Title: Rattus norvegicus Htt – Huntingtin

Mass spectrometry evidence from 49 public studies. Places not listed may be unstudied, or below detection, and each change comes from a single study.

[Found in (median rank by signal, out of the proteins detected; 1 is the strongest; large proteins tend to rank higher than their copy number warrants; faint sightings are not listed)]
- lateral septum  no. 500 of 3800 (1 study)
- NR8383 cells  no. 600 of 3700 (2 studies, 600 to 610)
- NR8383 macrophages  no. 440 of 1300 (1 study)
- medial prefrontal cortex  no. 960 of 4500 (1 study)
- frontal cortex  no. 1100 of 5800 (2 studies, 400 to 1800)
- neurointermediate lobe of pituitary  no. 1300 of 7400 (2 studies, 940 to 1600)
- spinal dorsal horn  no. 610 of 1700 (1 study)
- nucleus accumbens  no. 1700 of 5900 (2 studies, 860 to 2500)
- hippocampus  no. 1500 of 4600 (8 studies, middle half 1100 to 1600)
- Sertoli cells  no. 1500 of 4400 (1 study)
- medial amygdala  no. 1600 of 4500 (1 study)
- neocortex  no. 1400 of 3300 (1 study)
- PC12 cells  no. 1400 of 2900 (2 studies, 610 to 2200)
- brain  no. 1600 of 3600 (4 studies, 1600 to 1900)
- spermatocytes  no. 1900 of 4300 (1 study)
- cerebellum molecular layer  no. 2100 of 5100 (1 study)
- spermatids  no. 2000 of 4200 (1 study)
- INS-1 832/13 cells  no. 1700 of 3200 (1 study)
- prostate  no. 1900 of 3900 (1 study)
- liver  no. 2400 of 5600 (2 studies, 2100 to 2700)
- cultured neuronal cells  no. 2500 of 6300 (1 study)
- spinal cord  no. 2600 of 6200 (3 studies, 1500 to 3100)
- trigeminal ganglion  no. 2300 of 4800 (1 study)
- cortical neurons  no. 2300 of 4700 (1 study)
- cerebellar white matter  no. 2400 of 4900 (1 study)
- kidney  no. 3400 of 7600 (2 studies, 2800 to 4000)
- cerebral cortex  no. 2500 of 3900 (1 study)
- left atrium  no. 3000 of 5600 (1 study)
- heart  no. 3400 of 6700 (1 study)
- primitive heart tube  no. 3500 of 7100 (1 study)
- heart primordium  no. 3500 of 7200 (1 study)
- right atrium  no. 3200 of 5700 (1 study)
- cardiomyocytes  no. 2800 of 4200 (2 studies, 2000 to 3600)
- left ventricle  no. 3300 of 5400 (1 study)
- INS-1E cells  no. 4700 of 10000 (1 study)
- right ventricle  no. 3500 of 5300 (1 study)

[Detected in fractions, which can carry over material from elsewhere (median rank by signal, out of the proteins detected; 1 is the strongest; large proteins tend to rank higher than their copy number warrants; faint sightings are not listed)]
- frontal cortex, synaptosomes  no. 490 of 6700 (1 study)
- liver, microsomes  no. 580 of 5400 (1 study)
- cultured neurons, membranes  no. 630 of 2300 (1 study)
- brain, synaptic vesicles  no. 940 of 3200 (1 study)
- L6 myoblasts, membranes  no. 1600 of 6200 (1 study)

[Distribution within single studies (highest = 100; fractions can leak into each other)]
- fractions of INS-1E cells: cytoplasm 100, whole 30, membranes 9, nucleus 4

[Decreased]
- 1 day of differentiation vs undifferentiated myoblasts, in membrane-enriched fraction of rat L6 myoblast cell line differentiated into myotubes: 1.3× (n=3)
- 3 days of differentiation vs undifferentiated myoblasts, in membrane-enriched fraction of rat L6 myoblast cell line differentiated into myotubes: 1.4× (n=3)
- 7-day myotubes vs undifferentiated myoblasts, in membrane-enriched fraction of rat L6 myoblast cell line differentiated into myotubes: 1.5× (n=3)

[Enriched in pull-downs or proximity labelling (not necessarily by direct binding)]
- HTT 1-502 (17Q)-HA pull-down vs empty vector pull-down, in tandem FLAG/HA affinity purifications from rat St14A striatal cells co-expressing FLAG-ubiquitin, formaldehyde cross-linked: quantified only in HTT 502 bait (n=6)

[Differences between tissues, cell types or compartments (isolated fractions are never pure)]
- cardiac fibroblasts vs cardiomyocytes, in Rattus norvegicus: 2.9× lower (n=3)
- cytoplasm vs total lysate, in Rattus norvegicus INS-1E cells: 2.6× higher (n=3)
- membrane fraction vs total lysate, in Rattus norvegicus INS-1E cells: 3.9× lower (n=3)
- nucleus vs total lysate, in Rattus norvegicus INS-1E cells: 6.9× lower (n=3)